## Cupriavidus metallidurans Rmet_3424 (Cytochrome c551/c552 h16_A3570)

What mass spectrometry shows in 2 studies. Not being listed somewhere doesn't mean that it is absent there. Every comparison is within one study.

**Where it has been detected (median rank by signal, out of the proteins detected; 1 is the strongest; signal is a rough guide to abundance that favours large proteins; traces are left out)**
* cultured cells	no. 1100 of 1900 (2 studies, 740 to 1400)

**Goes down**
* copper (24 h) vs untreated, in Cupriavidus metallidurans CH34 cells in mineral water: 12x (n=3)
* copper ions (2 days) vs untreated, in Cupriavidus metallidurans CH34 cells in mineral water: quantified only in control 2 d (n=3)
* copper ions (3 days) vs untreated, in Cupriavidus metallidurans CH34 cells in mineral water: quantified only in control 3 d (n=3)
* copper ions (4 days) vs untreated, in Cupriavidus metallidurans CH34 cells in mineral water: quantified only in control 4 d (n=3)